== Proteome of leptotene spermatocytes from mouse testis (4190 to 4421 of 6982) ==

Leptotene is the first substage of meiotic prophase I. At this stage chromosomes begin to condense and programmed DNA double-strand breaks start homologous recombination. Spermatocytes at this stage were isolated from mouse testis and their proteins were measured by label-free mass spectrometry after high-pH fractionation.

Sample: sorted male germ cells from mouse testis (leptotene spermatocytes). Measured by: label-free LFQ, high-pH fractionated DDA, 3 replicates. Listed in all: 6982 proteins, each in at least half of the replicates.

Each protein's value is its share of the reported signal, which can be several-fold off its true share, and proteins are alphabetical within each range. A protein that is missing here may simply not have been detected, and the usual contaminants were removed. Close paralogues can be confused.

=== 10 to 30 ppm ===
Active breakpoint cluster region-related protein (Abr); Acetyl-CoA carboxylase 2 (Acacb); Acyl-coenzyme A thioesterase 13 (Acot13); Disintegrin and metalloproteinase domain-containing protein 5 (Adam5); Protein argonaute-2 (Ago2); Protein argonaute-3 (Ago3); A-kinase anchor protein 1, mitochondrial (Akap1); Cytosolic 10-formyltetrahydrofolate dehydrogenase (Aldh1l1); E3 ubiquitin-protein ligase AMFR (Amfr); Amyloid protein-binding protein 2 (Appbp2); ADP-ribosylation factor-related protein 1 (Arfrp1); Activating signal cointegrator 1 complex subunit 1 (Ascc1); Bcl2-associated agonist of cell death (Bad); HMG box transcription factor BBX (Bbx); Bcl-2-like protein 13 (Bcl2l13); Bridge-like lipid transfer protein family member 2 (Bltp2); Bromodomain-containing protein 7 (Brd7); Transcription factor IIIB 90 kDa subunit (Brf1); Peregrin (Brpf1); 18S rRNA (guanine-N(7))-methyltransferase (Bud23); Calcium-binding protein 39-like (Cab39l); Cell adhesion molecule 1 (Cadm1); Calmodulin-lysine N-methyltransferase (Camkmt); CASP8-associated protein 2 (Casp8ap2); E3 ubiquitin-protein ligase Hakai (Cbll1); Coiled-coil domain-containing protein 77 (Ccdc77); Cell division cycle protein 20 homolog (Cdc20); Hsp90 co-chaperone Cdc37-like 1 (Cdc37l1).
Serine/threonine-protein kinase MRCK alpha (Cdc42bpa); Cell division cycle 7-related protein kinase (Cdc7); Cyclin-dependent kinase 4 inhibitor C (Cdkn2c); Centromere protein I (Cenpi); Centrosomal protein of 152 kDa (Cep152); Cilia- and flagella-associated protein 206 (Cfap206); Cilia- and flagella-associated protein 410 (Cfap410); Cilia- and flagella-associated protein 44 (Cfap44); Cilia- and flagella-associated protein 57 (Cfap57); Cyclin-dependent kinases regulatory subunit 2 (Cks2); Calponin-3 (Cnn3); CCR4-NOT transcription complex subunit 6-like (Cnot6l); Centrobin (Cntrob); Protoheme IX farnesyltransferase, mitochondrial (Cox10); Cytochrome c oxidase subunit 7C, mitochondrial (Cox7c); Copine-2 (Cpne2); Protein cereblon (Crbn); CREB-regulated transcription coactivator 1 (Crtc1); Casein kinase I isoform gamma-3 (Csnk1g3); Catenin alpha-2 (Ctnna2); Cytochrome P450 20A1 (Cyp20a1); DCN1-like protein 1 (Dcun1d1); ATP-dependent RNA helicase DDX54 (Ddx54); DNA fragmentation factor subunit alpha (Dffa); Deoxyguanosine kinase, mitochondrial (Dguok); Dihydroorotate dehydrogenase (quinone), mitochondrial (Dhodh); Dehydrogenase/reductase SDR family member 13 (Dhrs13); Dehydrogenase/reductase SDR family member 4 (Dhrs4).
Deleted in lung and esophageal cancer protein 1 homolog (Dlec1); ATP synthase subunit s, mitochondrial (Dmac2l); Dynein axonemal heavy chain 2 (Dnah2); DnaJ homolog subfamily C member 16 (Dnajc16); 2-(3-amino-3-carboxypropyl)histidine synthase subunit 2 (Dph2); Denticleless protein homolog (Dtl); Cytoplasmic dynein 2 intermediate chain 1 (Dync2i1); Dual specificity tyrosine-phosphorylation-regulated kinase 1A (Dyrk1a); Nondiscriminating glutamyl-tRNA synthetase EARS2, mitochondrial (Ears2); Transcription factor COE3 (Ebf3); EEF1A lysine methyltransferase 2 (Eef1akmt2); Etoposide-induced protein 2.4 (Ei24); Eukaryotic translation initiation factor 4E-binding protein 1 (Eif4ebp1); Eukaryotic translation initiation factor 4E-binding protein 2 (Eif4ebp2); Ectopic P granules protein 5 homolog (Epg5); Splicing factor ESS-2 homolog (Ess2); Exocyst complex component 2 (Exoc2); Protein FAM177A1 (Fam177a1); F-box DNA helicase 1 (Fbh1); Protein farnesyltransferase subunit beta (Fntb); N-acetylgalactosaminyltransferase 7 (Galnt7); Glutamine amidotransferase-like class 1 domain-containing protein 1 (Gatd1); Intron Large complex component GCFC2 (Gcfc2); Glycine cleavage system H protein, mitochondrial (Gcsh); Guanine nucleotide-binding protein G(q) subunit alpha (Gnaq); Glycerol-3-phosphate dehydrogenase 1-like protein (Gpd1l); General transcription factor IIH subunit 5 (Gtf2h5); General transcription factor 3C polypeptide 2 (Gtf3c2).
HAUS augmin-like complex subunit 2 (Haus2); Probable helicase with zinc finger domain (Helz); High mobility group nucleosome-binding domain-containing protein 5 (Hmgn5); Intraflagellar transport protein 20 homolog (Ift20); Intraflagellar transport protein 56 (Ift56); Inositol 1,4,5-trisphosphate-gated calcium channel ITPR1 (Itpr1); Protein Jade-1 (Jade1); Katanin p60 ATPase-containing subunit A-like 1 (Katnal1); Lysine-specific histone demethylase 1B (Kdm1b); Kinesin-like protein KIF14 (Kif14); Kinesin light chain 3 (Klc3); Lysine-rich nucleolar protein 1 (Knop1); Serine beta-lactamase-like protein LACTB, mitochondrial (Lactb); LEM domain-containing protein 2 (Lemd2); Leukocyte receptor cluster member 8 homolog (Leng8); Legumain (Lgmn); Protein LLP homolog (Llph); VIP36-like protein (Lman2l); Lipase maturation factor 2 (Lmf2); Leucine-rich repeat and calponin homology domain-containing protein 2 (Lrch2); Muscleblind-like protein 1 (Mbnl1); Male-enhanced antigen 1 (Mea1); Mediator of RNA polymerase II transcription subunit 12 (Med12); Mediator of RNA polymerase II transcription subunit 18 (Med18); Mediator of RNA polymerase II transcription subunit 26 (Med26); Meiosis inhibitor protein 1 (Mei1); Lactadherin (Mfge8); DNA-3-methyladenine glycosylase (Mpg).
Methylthioribose-1-phosphate isomerase (Mri1); Large ribosomal subunit protein uL11m (Mrpl11); Large ribosomal subunit protein uL16m (Mrpl16); Large ribosomal subunit protein uL2m (Mrpl2); Large ribosomal subunit protein uL23m (Mrpl23); Small ribosomal subunit protein uS10m (Mrps10); Small ribosomal subunit protein uS14m (Mrps14); Small ribosomal subunit protein uS17m (Mrps17); Small ribosomal subunit protein mS40 (Mrps18b); DNA mismatch repair protein Msh3 (Msh3); Translation initiation factor IF-2, mitochondrial (Mtif2); Phosphatidylinositol-3,5-bisphosphate 3-phosphatase MTMR4 (Mtmr4); Major vault protein (Mvp); NEDD4-binding protein 2-like 2 (N4bp2l2); N-alpha-acetyltransferase 10 (Naa10); H/ACA ribonucleoprotein complex non-core subunit NAF1 (Naf1); Alpha/beta-tubulin-N-acetyltransferase 9 (Nat9); Protein NipSnap homolog 1 (Nipsnap1); NF-kappa-B inhibitor-interacting Ras-like protein 2 (Nkiras2); Polynucleotide 5'-hydroxyl-kinase NOL9 (Nol9); N-acetylneuraminate lyase (Npl); Cytosolic Fe-S cluster assembly factor NUBP1 (Nubp1); NudC domain-containing protein 2 (Nudcd2); Protein Mis18-beta (Oip5); Deubiquitinase OTUD6B (Otud6b); 3-oxoacyl-[acyl-carrier-protein] synthase, mitochondrial (Oxsm); Pantothenate kinase 3 (Pank3); Protocadherin-15 (Pcdh15).
Polycomb group RING finger protein 5 (Pcgf5); Phosducin-like protein 3 (Pdcl3); [Pyruvate dehydrogenase (acetyl-transferring)] kinase isozyme 2, mitochondrial (Pdk2); Peroxisomal trans-2-enoyl-CoA reductase (Pecr); PHD finger protein 10 (Phf10); Phosphorylase b kinase regulatory subunit alpha, skeletal muscle isoform (Phka1); Phosphatidylinositol 4-kinase type 2-alpha (Pi4k2a); 1-phosphatidylinositol 4,5-bisphosphate phosphodiesterase gamma-2 (Plcg2); Arginine/serine-rich protein PNISR (Pnisr); Pogo transposable element with ZNF domain (Pogz); DNA polymerase alpha catalytic subunit (Pola1); DNA-directed RNA polymerase I subunit RPA43 (Polr1f); DNA-directed RNA polymerases I, II, and III subunit RPABC2 (Polr2f); DNA-directed RNA polymerase II subunit GRINL1A (Polr2m); RelA-associated inhibitor (Ppp1r13l); Protein tyrosine phosphatase type IVA 2 (Ptp4a2); R3H and coiled-coil domain-containing protein 1 (R3hcc1); Ras-related protein Rab-4B (Rab4b); Rab9 effector protein with kelch motifs (Rabepk); RNA binding protein fox-1 homolog 2 (Rbfox2/Rbfox1); Roquin-1 (Rc3h1); Raftlin (Rftn1); Chaperone Ric-8A (Ric8a); Regulator of microtubule dynamics protein 1 (Rmdn1); RNA-binding region-containing protein 3 (Rnpc3); Spindle assembly abnormal protein 6 homolog (Sass6); Splicing factor, arginine/serine-rich 19 (Scaf1); Secernin-3 (Scrn3).
Scm-like with four MBT domains protein 2 (Sfmbt2); Sideroflexin-3 (Sfxn3); SAGA-associated factor 29 (Sgf29); Shugoshin 2A (Sgo2a); SHC-transforming protein 1 (Shc1); Signal-induced proliferation-associated 1-like protein 1 (Sipa1l1); Protein SIX6OS1 (Six6os1); Monocarboxylate transporter 1 (Slc16a1); Electrogenic aspartate/glutamate antiporter SLC25A13, mitochondrial (Slc25a13); Long-chain fatty acid transport protein 1 (Slc27a1); Adenosine 3'-phospho 5'-phosphosulfate transporter 1 (Slc35b2); N-lysine methyltransferase SMYD2 (Smyd2); Protein-lysine N-trimethyltransferase SMYD5 (Smyd5); Snurportin-1 (Snupn); Sorting nexin-33 (Snx33); Sorting nexin-8 (Snx8); Cytospin-A (Specc1l); Serine/threonine-protein kinase STK11 (Stk11); STE20-related kinase adapter protein alpha (Strada); Succinate--CoA ligase [GDP-forming] subunit beta, mitochondrial (Suclg2); Transcriptional adapter 1 (Tada1); Transcription initiation factor TFIID subunit 3 (Taf3); TBC1 domain family member 17 (Tbc1d17); F-box-like/WD repeat-containing protein TBL1XR1 (Tbl1xr1); Testin (Tes); Testis-expressed protein 19.2 (Tex19.2); Testis-expressed protein 2 (Tex2); Testis-expressed protein 9 (Tex9).
Protein THEM6 (Them6); Mitochondrial import inner membrane translocase subunit Tim10 (Timm10); TIMELESS-interacting protein (Tipin); Calcium load-activated calcium channel (Tmco1); Cell cycle control protein 50A (Tmem30a); Tropomyosin alpha-1 chain (Tpm1); Protein-tyrosine sulfotransferase 1 (Tpst1); Translocating chain-associated membrane protein 1 (Tram1); Transcriptional-regulating factor 1 (Trerf1); Tripartite motif-containing protein 44 (Trim44); Telomerase RNA component interacting RNase (Trir); tRNA:m(4)X modification enzyme TRM13 homolog (Trmt13); TSC22 domain family protein 4 (Tsc22d4); Tetratricopeptide repeat protein 17 (Ttc17); E3 ubiquitin-protein ligase TTC3 (Ttc3); Tetratricopeptide repeat protein 39B (Ttc39b); Tubulin alpha-8 chain (Tuba8); Ubiquitin-conjugating enzyme E2 B (Ube2b); NEDD8-conjugating enzyme UBE2F (Ube2f); Uridine-cytidine kinase 1 (Uck1); Uridine-cytidine kinase 2 (Uck2); Ubiquitin carboxyl-terminal hydrolase 30 (Usp30); Protein UXT (Uxt); Vesicle-associated membrane protein 7 (Vamp7); Vacuolar protein sorting-associated protein 37B (Vps37b); Vacuolar protein sorting-associated protein 37C (Vps37c); Vacuolar protein sorting-associated protein 41 homolog (Vps41); Integrator complex assembly factor WDR73 (Wdr73).
NEDD4-like E3 ubiquitin-protein ligase WWP2 (Wwp2); Exportin-6 (Xpo6); Splicing factor YJU2 (Yju2); Zinc finger C2HC domain-containing protein 1A (Zc2hc1a); Zinc finger matrin-type protein 1 (Zmat1); Zinc finger protein 143 (Znf143); Zinc finger protein 346 (Znf346); Protein zyg-11 homolog A (Zyg11a).